**Slc35g2, Solute carrier family 35 member G2 in Rattus norvegicus**

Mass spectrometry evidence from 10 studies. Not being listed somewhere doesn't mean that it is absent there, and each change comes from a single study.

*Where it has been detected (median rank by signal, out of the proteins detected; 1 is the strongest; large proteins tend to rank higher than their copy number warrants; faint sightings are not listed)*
- INS-1E cells; rank 2500 of 10000 (1 study)
- neurointermediate lobe of pituitary; rank 3200 of 7400 (2 studies, 2700 to 3600)
- spinal cord; rank 4500 of 6600 (3 studies, 2600 to 4600)
- hippocampus; rank 5300 of 8500 (2 studies, 4900 to 5700)

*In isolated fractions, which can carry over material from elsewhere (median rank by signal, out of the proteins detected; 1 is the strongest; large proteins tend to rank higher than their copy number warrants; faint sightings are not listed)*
- brain, synaptic vesicles; rank 360 of 2300 (2 studies, 290 to 420)
- INS-1E cells, membranes; rank 1200 of 9300 (1 study)
- INS-1E cells, nucleus; rank 2000 of 9300 (1 study)

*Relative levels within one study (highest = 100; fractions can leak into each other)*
- fractions of INS-1E cells: membranes 100, nucleus 68, whole 45, cytoplasm 3

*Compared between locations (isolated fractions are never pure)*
- synaptic vesicle fraction vs synaptosome fraction [Rattus norvegicus brain]: 32× higher (n=3)
- cytoplasm vs total lysate [Rattus norvegicus INS-1E cells]: 22× lower (n=3)
- membrane fraction vs total lysate [Rattus norvegicus INS-1E cells]: 1.8× higher (n=3)